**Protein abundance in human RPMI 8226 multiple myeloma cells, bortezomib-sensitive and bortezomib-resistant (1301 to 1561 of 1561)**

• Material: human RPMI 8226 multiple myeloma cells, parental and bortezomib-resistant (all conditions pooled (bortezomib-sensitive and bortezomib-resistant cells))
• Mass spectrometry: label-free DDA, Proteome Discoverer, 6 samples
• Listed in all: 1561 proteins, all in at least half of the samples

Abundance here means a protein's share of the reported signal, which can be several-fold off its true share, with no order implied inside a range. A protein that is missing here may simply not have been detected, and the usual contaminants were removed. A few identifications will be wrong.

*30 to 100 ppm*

• ABRACL
• ACSL4
• ADPGK
• APOL2
• ARHGAP17
• ATP6V1B1
• CAPZA2
• CCDC86
• CCS
• CDK6
• CHORDC1
• CPPED1
• CXCL12
• DDX6
• DIAPH1
• ESD
• F5H5P2 – 2-oxoisovalerate dehydrogenase subunit alpha
• FECH
• FKBP5
• G3BP2
• GEMIN5
• GLB1
• GNL1
• GPD2
• GTPBP1
• ILK
• IVD
• KIF2A
• METAP2
• MLEC
• MMUT
• MRPL12
• MRPL38
• MRPL4
• MRPL53
• MSH6
• MT-CO2
• NCAPH
• NDUFA10
• NDUFV1
• NHERF1
• NUDT8
• PDHX
• PLA2G15
• PLA2G4A
• POFUT1
• PPM1H
• PSMB6
• PSMD1
• PSMD14
• RAB21
• RALB
• RAP2B
• REXO4
• RPN2
• SAFB
• SH3BGRL
• SRP19
• STOM
• TBL2
• UBR5
• UBTF
• USP15
• YWHAH
• ZPR1

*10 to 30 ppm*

• A0A1W2PRB8 – Cofactor required for Sp1 transcriptional activation subunit 6
• ACBD6
• ADNP
• AGPS
• ANXA6
• AP2A1
• AP3D1
• ARF1
• ARPC2
• BCAS2
• BPNT1
• BUD31
• CASP1
• CBX1
• CCDC51
• CD2BP2
• CHMP1A
• CKS1B
• CLUH
• CNN3
• COPS4
• COPS5
• COPS6
• CPNE1
• CPNE2
• CPSF7
• CRYBB1
• CSTF1
• CYB5R1
• DARS2
• DDX23
• DFFA
• DHX16
• DHX30
• DIS3
• DNAJC11
• DNAJC3
• DNM3
• EBNA1BP2
• EHD4
• EIF4A2
• FAM136A
• FAM98A
• FAM98B
• FGD5
• FLII
• GCLM
• GDI1
• GNA13
• GNL3
• GOLIM4
• GPATCH4
• GPKOW
• GRIPAP1
• GRSF1
• GSS
• GSTO1
• HAGH
• HCCS
• HSP90AA4P
• IDH3G
• IGF2R
• ISOC2
• ITGAV
• LGALS3
• LIG3
• LOC100294156
• LTA4H
• LYPLA1
• MBD2
• MCAM
• MRPL1
• MRPL11
• MRPL13
• MRPL14
• MRPL37
• MRPL47
• MRPL51
• MRPS14
• MRPS16
• MRPS28
• MRPS6
• MRRF
• MST4
• NACA
• NAPA
• NAPG
• NCF4
• NDUFA4
• NDUFA6
• NDUFB4
• NDUFS7
• NIBAN2
• NIT1
• NME1
• NPTN
• NUBP2
• NUDT2
• NUP54
• OAS3
• OXSR1
• P4HA1
• PCYT1A
• PDCD10
• PDLIM1
• PFDN5
• PGAM5
• PGM1
• PHF6
• PIGK
• POLD1
• POLE3
• PPME1
• PPP1R12A
• PPP6R1
• PRPF31
• PSMA4
• PUS7
• PYCARD
• PYCR2
• PYGB
• RAB8A
• RAD21
• RASAL1
• RBM15
• RBM4
• RFC2
• S100A8
• SAMM50
• SEC11C
• SEC62
• SEPT7
• SFN
• SGTB
• SKIC3
• SLC4A1AP
• SMAP2
• SMARCA2
• SNX1
• SNX12
• SP140L
• SPCS3
• SRPRB
• SRRM1
• ST14
• STS
• STT3B
• SUGT1
• SUPT5H
• SUPT6H
• TBL3
• TMED4
• TNS3
• TRUB1
• TUBB6
• UBA3
• UFL1
• USP10
• VDAC3
• VPS4A
• WDR74
• XPNPEP3
• XPO1

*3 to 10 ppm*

• AATF
• AP3B1
• ARL2
• ATP2A3
• CADM1
• CMTR1
• CNPY3
• COQ7
• DDI2
• FLOT2
• GPS1
• H3BN98 – 40S ribosomal protein S15a
• IRF2BPL
• KPNA5
• LUC7L
• MARS2
• MTCH1
• MYBBP1A
• NT5DC1
• PARP4
• PPP3CA
• PTCD3
• RNF2
• SARDH
• SREK1
• TP53RK
• UBE3A
• UBQLN4
• UFD1
• UTP20

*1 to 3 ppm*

• MTDH
• PEF1
• TOP2B